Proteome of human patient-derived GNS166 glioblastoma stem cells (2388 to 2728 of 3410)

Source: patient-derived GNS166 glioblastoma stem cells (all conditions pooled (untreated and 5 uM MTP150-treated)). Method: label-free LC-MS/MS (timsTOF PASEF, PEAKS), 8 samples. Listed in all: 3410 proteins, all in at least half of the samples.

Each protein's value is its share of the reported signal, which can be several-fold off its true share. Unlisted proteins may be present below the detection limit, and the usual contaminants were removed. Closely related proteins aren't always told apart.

- MRPL22 (Large ribosomal subunit protein uL22m)  20 ppm
- GNE (Bifunctional UDP-N-acetylglucosamine 2-epimerase/N-acetylmannosamine kinase)  20 ppm
- METTL1 (tRNA (guanine-N(7)-)-methyltransferase)  20 ppm
- PM20D2 (Xaa-Arg dipeptidase)  20 ppm
- VPS52 (Vacuolar protein sorting-associated protein 52 homolog)  20 ppm
- BNIP2 (BCL2/adenovirus E1B 19 kDa protein-interacting protein 2)  20 ppm
- MCFD2 (Multiple coagulation factor deficiency protein 2)  20 ppm
- PDK3 ([Pyruvate dehydrogenase (acetyl-transferring)] kinase isozyme 3, mitochondrial)  20 ppm
- ALG1 (Chitobiosyldiphosphodolichol beta-mannosyltransferase)  20 ppm
- TMX2 (Thioredoxin-related transmembrane protein 2)  20 ppm
- VPS13A (Intermembrane lipid transfer protein VPS13A)  20 ppm
- PDCL3 (Phosducin-like protein 3)  20 ppm, found in 7 of 8
- HSBP1 (Heat shock factor-binding protein 1)  19 ppm
- MOB4 (MOB-like protein phocein)  19 ppm
- TMT1B (Thiol S-methyltransferase TMT1B)  19 ppm
- ATAD3A (ATPase family AAA domain-containing protein 3A)  19 ppm
- ARIH1 (E3 ubiquitin-protein ligase ARIH1)  19 ppm
- MECP2 (Methyl-CpG-binding protein 2)  19 ppm
- PTBP3 (Polypyrimidine tract-binding protein 3)  19 ppm
- NOP10 (H/ACA ribonucleoprotein complex subunit 3)  19 ppm
- RBBP9 (Serine hydrolase RBBP9)  19 ppm
- PALS2 (Protein PALS2)  19 ppm
- MICAL3 ([F-actin]-monooxygenase MICAL3)  19 ppm
- NAA25 (N-alpha-acetyltransferase 25, NatB auxiliary subunit)  19 ppm
- TCAF1 (TRPM8 channel-associated factor 1)  19 ppm
- MRPS17 (Small ribosomal subunit protein uS17m)  19 ppm
- CC2D1A (Coiled-coil and C2 domain-containing protein 1A)  19 ppm
- USP22 (Ubiquitin carboxyl-terminal hydrolase 22)  19 ppm
- MRPL45 (Large ribosomal subunit protein mL45)  19 ppm
- HIKESHI (Protein Hikeshi)  19 ppm
- VPS45 (Vacuolar protein sorting-associated protein 45)  19 ppm
- DDRGK1 (DDRGK domain-containing protein 1)  19 ppm
- ALG2 (Alpha-1,3/1,6-mannosyltransferase ALG2)  19 ppm
- PRMT3 (Protein arginine N-methyltransferase 3)  19 ppm
- DDX23 (Probable ATP-dependent RNA helicase DDX23)  19 ppm
- AKAP8L (A-kinase anchor protein 8-like)  19 ppm
- MSTO1 (Protein misato homolog 1)  19 ppm
- LEMD3 (Inner nuclear membrane protein Man1)  19 ppm
- CHLSN (Protein cholesin)  19 ppm
- SUGP2 (SURP and G-patch domain-containing protein 2)  19 ppm
- DTD1 (D-aminoacyl-tRNA deacylase 1)  19 ppm
- PML (Protein PML)  19 ppm
- TBCD (Tubulin-specific chaperone D)  19 ppm
- TEX264 (Testis-expressed protein 264)  19 ppm
- PLXNA1 (Plexin-A1)  19 ppm
- POLR2A (DNA-directed RNA polymerase II subunit RPB1)  19 ppm
- TBC1D23 (TBC1 domain family member 23)  19 ppm
- ERC1 (ELKS/Rab6-interacting/CAST family member 1)  19 ppm
- NUDT1 (Oxidized purine nucleoside triphosphate hydrolase)  18 ppm
- MCAM (Cell surface glycoprotein MUC18)  18 ppm
- KIFC1 (Kinesin-like protein KIFC1)  18 ppm
- SLC25A12 (Electrogenic aspartate/glutamate antiporter SLC25A12, mitochondrial)  18 ppm
- NCAPH (Condensin complex subunit 2)  18 ppm
- NUDT9 (ADP-ribose pyrophosphatase, mitochondrial)  18 ppm
- LPIN1 (Phosphatidate phosphatase LPIN1)  18 ppm
- QNG1 (Queuosine 5'-phosphate N-glycosylase/hydrolase)  18 ppm
- ZMYND8 (MYND-type zinc finger-containing chromatin reader ZMYND8)  18 ppm
- BICD1 (Protein bicaudal D homolog 1)  18 ppm
- SPCS3 (Signal peptidase complex subunit 3)  18 ppm
- L2HGDH (L-2-hydroxyglutarate dehydrogenase, mitochondrial)  18 ppm
- VPS25 (Vacuolar protein-sorting-associated protein 25)  18 ppm
- DTX3L (E3 ubiquitin-protein ligase DTX3L)  18 ppm
- POLR2C (DNA-directed RNA polymerase II subunit RPB3)  18 ppm
- CHMP3 (Charged multivesicular body protein 3)  18 ppm
- TRIM47 (E3 ubiquitin-protein ligase TRIM47)  18 ppm
- ASMTL (Probable bifunctional dTTP/UTP pyrophosphatase/methyltransferase protein)  18 ppm
- BET1 (BET1 homolog)  18 ppm
- OGFOD1 (Prolyl 3-hydroxylase OGFOD1)  18 ppm
- SNX12 (Sorting nexin-12)  18 ppm
- RPRD2 (Regulation of nuclear pre-mRNA domain-containing protein 2)  18 ppm
- PRIM2 (DNA primase large subunit)  18 ppm
- XRCC4 (DNA repair protein XRCC4)  18 ppm
- ANKMY2 (Ankyrin repeat and MYND domain-containing protein 2)  18 ppm
- HPSE (Heparanase)  18 ppm
- MAP2K4 (Dual specificity mitogen-activated protein kinase kinase 4)  18 ppm
- MRPL3 (Large ribosomal subunit protein uL3m)  18 ppm
- MAOA (Amine oxidase [flavin-containing] A)  18 ppm
- C11orf98 (Uncharacterized protein C11orf98)  18 ppm
- HEATR1 (HEAT repeat-containing protein 1)  18 ppm
- SACS (Sacsin)  18 ppm
- RTCA (RNA 3'-terminal phosphate cyclase)  18 ppm
- MED23 (Mediator of RNA polymerase II transcription subunit 23)  18 ppm
- ADAM9 (Disintegrin and metalloproteinase domain-containing protein 9)  18 ppm
- EIF2D (Eukaryotic translation initiation factor 2D)  18 ppm
- AFG2A (ATPase family gene 2 protein homolog A)  18 ppm
- SENP3 (Sentrin-specific protease 3)  18 ppm
- ACP2 (Lysosomal acid phosphatase)  18 ppm
- CTSL (Procathepsin L)  18 ppm
- DCTN4 (Dynactin subunit 4)  18 ppm
- MRPL49 (Large ribosomal subunit protein mL49)  18 ppm
- COX5B (Cytochrome c oxidase subunit 5B, mitochondrial)  18 ppm
- SHTN1 (Shootin-1)  18 ppm
- WASHC4 (WASH complex subunit 4)  18 ppm
- MPI (Mannose-6-phosphate isomerase)  18 ppm
- BMS1 (Ribosome biogenesis protein BMS1 homolog)  18 ppm
- VPS41 (Vacuolar protein sorting-associated protein 41 homolog)  18 ppm
- LRRC8A (Volume-regulated anion channel subunit LRRC8A)  18 ppm
- IRF3 (Interferon regulatory factor 3)  18 ppm
- GCLC (Glutamate--cysteine ligase catalytic subunit)  18 ppm
- RAF1 (RAF proto-oncogene serine/threonine-protein kinase)  18 ppm
- SLAIN2 (SLAIN motif-containing protein 2)  18 ppm
- CBR3 (Carbonyl reductase [NADPH] 3)  17 ppm
- DNAJC10 (DnaJ homolog subfamily C member 10)  17 ppm
- NUP50 (Nuclear pore complex protein Nup50)  17 ppm
- LRRC41 (Leucine-rich repeat-containing protein 41)  17 ppm
- CYFIP2 (Cytoplasmic FMR1-interacting protein 2)  17 ppm
- RNF40 (E3 ubiquitin-protein ligase BRE1B)  17 ppm
- PPP4C (Serine/threonine-protein phosphatase 4 catalytic subunit)  17 ppm
- AGFG1 (Arf-GAP domain and FG repeat-containing protein 1)  17 ppm
- CD2AP (CD2-associated protein)  17 ppm
- GNAQ (Guanine nucleotide-binding protein G(q) subunit alpha)  17 ppm
- SDCBP (Syntenin-1)  17 ppm
- AARS2 (Alanine--tRNA ligase, mitochondrial)  17 ppm
- MOV10 (Helicase MOV-10)  17 ppm
- ANKHD1 (Ankyrin repeat and KH domain-containing protein 1)  17 ppm
- TRIP13 (Pachytene checkpoint protein 2 homolog)  17 ppm
- NUP43 (Nucleoporin Nup43)  17 ppm
- SIRT5 (NAD-dependent protein deacylase sirtuin-5, mitochondrial)  17 ppm
- CD34 (Hematopoietic progenitor cell antigen CD34)  17 ppm
- CLPP (ATP-dependent Clp protease proteolytic subunit, mitochondrial)  17 ppm
- RPP25L (Ribonuclease P protein subunit p25-like protein)  17 ppm
- MRPS18A (Large ribosomal subunit protein mL66)  17 ppm
- SNTB2 (Beta-2-syntrophin)  17 ppm
- AKT1 (RAC-alpha serine/threonine-protein kinase)  17 ppm
- STXBP3 (Syntaxin-binding protein 3)  17 ppm
- FTO (Alpha-ketoglutarate-dependent dioxygenase FTO)  17 ppm
- MINPP1 (Multiple inositol polyphosphate phosphatase 1)  17 ppm
- PCYOX1L (Prenylcysteine oxidase 1-like)  17 ppm
- LNPK (Endoplasmic reticulum junction formation protein lunapark)  17 ppm
- GLA (Alpha-galactosidase A)  17 ppm
- NPM3 (Nucleoplasmin-3)  17 ppm
- ALG5 (Dolichyl-phosphate beta-glucosyltransferase)  17 ppm
- JPT2 (Jupiter microtubule associated homolog 2)  17 ppm
- EBNA1BP2 (Probable rRNA-processing protein EBP2)  17 ppm
- ATL2 (Atlastin-2)  17 ppm
- TRIM16 (Tripartite motif-containing protein 16)  17 ppm
- YLPM1 (YLP motif-containing protein 1)  17 ppm
- NOL9 (Polynucleotide 5'-hydroxyl-kinase NOL9)  16 ppm
- ARL8B (ADP-ribosylation factor-like protein 8B)  16 ppm
- POLR1E (DNA-directed RNA polymerase I subunit RPA49)  16 ppm
- RRP12 (RRP12-like protein)  16 ppm
- RAB23 (Ras-related protein Rab-23)  16 ppm
- SYN1 (Synapsin-1)  16 ppm
- NOCT (Nocturnin)  16 ppm
- UBE3C (Ubiquitin-protein ligase E3C)  16 ppm
- STK38 (Serine/threonine-protein kinase 38)  16 ppm
- PEX3 (Peroxisomal biogenesis factor 3)  16 ppm
- ILKAP (Integrin-linked kinase-associated serine/threonine phosphatase 2C)  16 ppm
- DBT (Lipoamide acyltransferase component of branched-chain alpha-keto acid dehydrogenase complex, mitochondrial)  16 ppm
- SRP19 (Signal recognition particle 19 kDa protein)  16 ppm
- PTK2 (Focal adhesion kinase 1)  16 ppm
- DCAF7 (DDB1- and CUL4-associated factor 7)  16 ppm
- MEAK7 (MTOR-associated protein MEAK7)  16 ppm
- PANK2 (Pantothenate kinase 2, mitochondrial)  16 ppm
- KCTD9 (BTB/POZ domain-containing protein KCTD9)  16 ppm
- MED1 (Mediator of RNA polymerase II transcription subunit 1)  16 ppm
- RAB2B (Ras-related protein Rab-2B)  16 ppm
- NIFK (MKI67 FHA domain-interacting nucleolar phosphoprotein)  16 ppm
- CHRAC1 (Chromatin accessibility complex protein 1)  16 ppm
- ARID1A (AT-rich interactive domain-containing protein 1A)  16 ppm
- JUN (Transcription factor Jun)  16 ppm
- GLYR1 (Cytokine-like nuclear factor N-PAC)  16 ppm
- PIP5K1A (Phosphatidylinositol 4-phosphate 5-kinase type-1 alpha)  16 ppm
- HAGH (Hydroxyacylglutathione hydrolase, mitochondrial)  16 ppm
- GNG10 (Guanine nucleotide-binding protein G(I)/G(S)/G(O) subunit gamma-10)  16 ppm
- DNAJC5 (DnaJ homolog subfamily C member 5)  16 ppm
- MYO1E (Unconventional myosin-Ie)  16 ppm
- RACGAP1 (Rac GTPase-activating protein 1)  16 ppm
- CALCOCO2 (Calcium-binding and coiled-coil domain-containing protein 2)  16 ppm
- GPAA1 (GPI-anchor transamidase component GPAA1)  16 ppm
- C11orf68 (UPF0696 protein C11orf68)  16 ppm
- VPS37B (Vacuolar protein sorting-associated protein 37B)  16 ppm
- ARMC1 (Armadillo repeat-containing protein 1)  16 ppm
- MRE11 (Double-strand break repair protein MRE11)  16 ppm
- IVD (Isovaleryl-CoA dehydrogenase, mitochondrial)  16 ppm
- AVL9 (Late secretory pathway protein AVL9 homolog)  16 ppm
- RING1 (E3 ubiquitin-protein ligase RING1)  16 ppm
- ARL8A (ADP-ribosylation factor-like protein 8A)  16 ppm
- NDUFS5 (NADH dehydrogenase [ubiquinone] iron-sulfur protein 5)  16 ppm
- GATAD2B (Transcriptional repressor p66-beta)  16 ppm
- CUL5 (Cullin-5)  16 ppm
- EIF1 (Eukaryotic translation initiation factor 1)  16 ppm
- CNPY3 (Protein canopy homolog 3)  16 ppm
- FNBP1L (Formin-binding protein 1-like)  16 ppm
- COQ9 (Ubiquinone biosynthesis protein COQ9, mitochondrial)  16 ppm
- UBE2C (Ubiquitin-conjugating enzyme E2 C)  16 ppm
- NOP16 (Nucleolar protein 16)  16 ppm
- CAB39 (Calcium-binding protein 39)  16 ppm
- UBL4A (Ubiquitin-like protein 4A)  16 ppm
- NSA2 (Ribosome biogenesis protein NSA2 homolog)  15 ppm
- MYO18A (Unconventional myosin-XVIIIa)  15 ppm
- CAP2 (Adenylyl cyclase-associated protein 2)  15 ppm
- COMMD7 (COMM domain-containing protein 7)  15 ppm
- MVD (Diphosphomevalonate decarboxylase)  15 ppm
- PEDS1 (Plasmanylethanolamine desaturase 1)  15 ppm
- ITPR1 (Inositol 1,4,5-trisphosphate-gated calcium channel ITPR1)  15 ppm
- USP4 (Ubiquitin carboxyl-terminal hydrolase 4)  15 ppm
- CAPG (Macrophage-capping protein)  15 ppm
- APOBEC3C (DNA dC->dU-editing enzyme APOBEC-3C)  15 ppm
- MLLT11 (Protein AF1q)  15 ppm
- MRPS5 (Small ribosomal subunit protein uS5m)  15 ppm
- SMARCC2 (SWI/SNF complex subunit SMARCC2)  15 ppm
- ABAT (4-aminobutyrate aminotransferase, mitochondrial)  15 ppm
- PFDN6 (Prefoldin subunit 6)  15 ppm
- H1-0 (Histone H1.0)  15 ppm
- CNOT10 (CCR4-NOT transcription complex subunit 10)  15 ppm
- GMPR2 (GMP reductase 2)  15 ppm
- GALK1 (Galactokinase)  15 ppm
- STAU2 (Double-stranded RNA-binding protein Staufen homolog 2)  15 ppm
- DHRS7 (Dehydrogenase/reductase SDR family member 7)  15 ppm
- EPM2AIP1 (EPM2A-interacting protein 1)  15 ppm
- ADD3 (Gamma-adducin)  15 ppm
- MT-ND1 (NADH-ubiquinone oxidoreductase chain 1)  15 ppm
- TMBIM6 (Bax inhibitor 1)  15 ppm
- LSM12 (Protein LSM12)  15 ppm
- IQGAP3 (Ras GTPase-activating-like protein IQGAP3)  15 ppm
- RPL36AL (Ribosomal protein eL42-like)  15 ppm
- BOP1 (Ribosome biogenesis protein BOP1)  15 ppm
- SMARCE1 (SWI/SNF-related matrix-associated actin-dependent regulator of chromatin subfamily E member 1)  15 ppm
- FBXL18 (F-box/LRR-repeat protein 18)  15 ppm
- NLE1 (Notchless protein homolog 1)  15 ppm
- BZW2 (eIF5-mimic protein 1)  15 ppm
- LARP4B (La-related protein 4B)  15 ppm
- NUP88 (Nuclear pore complex protein Nup88)  15 ppm
- MAPRE3 (Microtubule-associated protein RP/EB family member 3)  15 ppm
- TNS3 (Tensin-3)  15 ppm
- ERGIC2 (Endoplasmic reticulum-Golgi intermediate compartment protein 2)  15 ppm
- ITGA2 (Integrin alpha-2)  15 ppm
- RETSAT (All-trans-retinol 13,14-reductase)  15 ppm
- RDH14 (Retinol dehydrogenase 14)  15 ppm
- HK2 (Hexokinase-2)  15 ppm
- RASA1 (Ras GTPase-activating protein 1)  14 ppm
- FPGS (Folylpolyglutamate synthase, mitochondrial)  14 ppm, found in 7 of 8
- NEK6 (Serine/threonine-protein kinase Nek6)  14 ppm
- MOCS2 (Molybdopterin synthase catalytic subunit)  14 ppm
- ARHGEF7 (Rho guanine nucleotide exchange factor 7)  14 ppm
- ZNF638 (Zinc finger protein 638)  14 ppm
- CYB5R2 (NADH-cytochrome b5 reductase 2)  14 ppm
- SLC25A17 (Peroxisomal membrane protein PMP34)  14 ppm
- HSPA13 (Heat shock 70 kDa protein 13)  14 ppm
- SRSF5 (Serine/arginine-rich splicing factor 5)  14 ppm
- OCRL (Inositol polyphosphate 5-phosphatase OCRL)  14 ppm
- EXOSC7 (Exosome complex component RRP42)  14 ppm
- GADD45GIP1 (Large ribosomal subunit protein mL64)  14 ppm
- PREB (Guanine nucleotide-exchange factor SEC12)  14 ppm
- PSME4 (Proteasome activator complex subunit 4)  14 ppm
- FOCAD (Focadhesin)  14 ppm
- RABL6 (Rab-like protein 6)  14 ppm
- MRPS23 (Small ribosomal subunit protein mS23)  14 ppm
- TM9SF4 (Transmembrane 9 superfamily member 4)  14 ppm
- PLK1 (Serine/threonine-protein kinase PLK1)  14 ppm
- APOOL (MICOS complex subunit MIC27)  14 ppm
- TTC4 (Tetratricopeptide repeat protein 4)  14 ppm
- TMTC3 (Protein O-mannosyl-transferase TMTC3)  14 ppm
- MON2 (Protein MON2 homolog)  14 ppm
- ANKRD28 (Serine/threonine-protein phosphatase 6 regulatory ankyrin repeat subunit A)  14 ppm
- SCD (Stearoyl-CoA desaturase)  14 ppm
- SLC27A4 (Long-chain fatty acid transport protein 4)  14 ppm
- DNAAF5 (Dynein axonemal assembly factor 5)  14 ppm
- NDUFA6 (NADH dehydrogenase [ubiquinone] 1 alpha subcomplex subunit 6)  14 ppm
- LSM14A (Protein LSM14 homolog A)  14 ppm
- TXNRD2 (Thioredoxin reductase 2, mitochondrial)  14 ppm
- PHIP (PH-interacting protein)  14 ppm
- ARFIP2 (Arfaptin-2)  14 ppm
- ACYP1 (Acylphosphatase-1)  14 ppm
- EXOSC1 (Exosome complex component CSL4)  14 ppm
- PPAN (Suppressor of SWI4 1 homolog)  14 ppm
- PEX14 (Peroxisomal membrane protein PEX14)  14 ppm
- WDR12 (Ribosome biogenesis protein WDR12)  14 ppm
- FDXR (NADPH:adrenodoxin oxidoreductase, mitochondrial)  14 ppm
- CHMP6 (Charged multivesicular body protein 6)  14 ppm
- ANKRD50 (Ankyrin repeat domain-containing protein 50)  14 ppm
- MAGED1 (Melanoma-associated antigen D1)  14 ppm
- LRRC40 (Leucine-rich repeat-containing protein 40)  14 ppm
- MYH14 (Myosin-14)  14 ppm
- DPY19L1 (Protein C-mannosyl-transferase DPY19L1)  14 ppm
- HERC5 (E3 ISG15--protein ligase HERC5)  14 ppm
- PRCC (Proline-rich protein PRCC)  14 ppm
- LARP7 (La-related protein 7)  13 ppm
- TEX2 (Testis-expressed protein 2)  13 ppm
- BYSL (Bystin)  13 ppm
- HOOK3 (Protein Hook homolog 3)  13 ppm
- MEMO1 (Protein MEMO1)  13 ppm
- LRWD1 (Leucine-rich repeat and WD repeat-containing protein 1)  13 ppm
- SEC62 (Translocation protein SEC62)  13 ppm
- NDUFAF7 (Protein arginine methyltransferase NDUFAF7, mitochondrial)  13 ppm
- SDC1 (Syndecan-1)  13 ppm
- EEFSEC (Selenocysteine-specific elongation factor)  13 ppm
- URGCP (Up-regulator of cell proliferation)  13 ppm
- HYPK (Huntingtin-interacting protein K)  13 ppm
- MRPL51 (Large ribosomal subunit protein mL51)  13 ppm
- MRPS16 (Small ribosomal subunit protein bS16m)  13 ppm
- NCAPD3 (Condensin-2 complex subunit D3)  13 ppm
- WDR3 (WD repeat-containing protein 3)  13 ppm
- PIK3R4 (Phosphoinositide 3-kinase regulatory subunit 4)  13 ppm
- GNPDA2 (Glucosamine-6-phosphate deaminase 2)  13 ppm
- ECHDC1 (Ethylmalonyl-CoA decarboxylase)  13 ppm
- PAIP1 (Polyadenylate-binding protein-interacting protein 1)  13 ppm
- BAG5 (BAG family molecular chaperone regulator 5)  13 ppm
- ANKRD17 (Ankyrin repeat domain-containing protein 17)  13 ppm
- UBQLN4 (Ubiquilin-4)  13 ppm
- FAM162A (Protein FAM162A)  13 ppm
- MICU2 (Calcium uptake protein 2, mitochondrial)  13 ppm
- MRPL46 (Large ribosomal subunit protein mL46)  13 ppm
- PFDN1 (Prefoldin subunit 1)  13 ppm
- CETN2 (Centrin-2)  13 ppm
- SRXN1 (Sulfiredoxin-1)  13 ppm
- MAP1LC3A (Microtubule-associated protein 1 light chain 3 alpha)  13 ppm
- VPS18 (Vacuolar protein sorting-associated protein 18 homolog)  13 ppm
- TTK (Dual specificity protein kinase TTK)  13 ppm
- CCDC6 (Coiled-coil domain-containing protein 6)  13 ppm
- POLR1F (DNA-directed RNA polymerase I subunit RPA43)  13 ppm
- SLC7A11 (Cystine/glutamate transporter)  13 ppm
- NEU1 (Sialidase-1)  13 ppm
- KIF2C (Kinesin-like protein KIF2C)  13 ppm
- LRIG1 (Leucine-rich repeats and immunoglobulin-like domains protein 1)  13 ppm
- NUBP2 (Cytosolic Fe-S cluster assembly factor NUBP2)  13 ppm
- IVNS1ABP (Influenza virus NS1A-binding protein)  13 ppm
- EFNB2 (Ephrin-B2)  13 ppm
- CBL (E3 ubiquitin-protein ligase CBL)  13 ppm
- IFI16 (Gamma-interferon-inducible protein 16)  13 ppm
- ERLIN1 (Erlin-1)  13 ppm
- PTGFRN (Prostaglandin F2 receptor negative regulator)  13 ppm
- TRIM33 (E3 ubiquitin-protein ligase TRIM33)  13 ppm
- TCEAL3 (Transcription elongation factor A protein-like 3)  13 ppm, found in 7 of 8
- THYN1 (Thymocyte nuclear protein 1)  13 ppm
- TGFB2 (Transforming growth factor beta-2 proprotein)  13 ppm
- TMEM97 (Sigma intracellular receptor 2)  13 ppm
- WNK1 (Serine/threonine-protein kinase WNK1)  13 ppm
- LPP (Lipoma-preferred partner)  13 ppm
- TUBGCP2 (Gamma-tubulin complex component 2)  13 ppm
- TRMT2A (tRNA (uracil-5-)-methyltransferase homolog A)  13 ppm
- TMEM209 (Transmembrane protein 209)  13 ppm
- PCID2 (PCI domain-containing protein 2)  13 ppm
- SRR (Serine racemase)  13 ppm
- NUCB1 (Nucleobindin-1)  12 ppm
- MTCH1 (Mitochondrial carrier homolog 1)  12 ppm
- CD151 (CD151 antigen)  12 ppm
- DCTN3 (Dynactin subunit 3)  12 ppm
- LLGL1 (Lethal(2) giant larvae protein homolog 1)  12 ppm
- PRPF38A (Pre-mRNA-splicing factor 38A)  12 ppm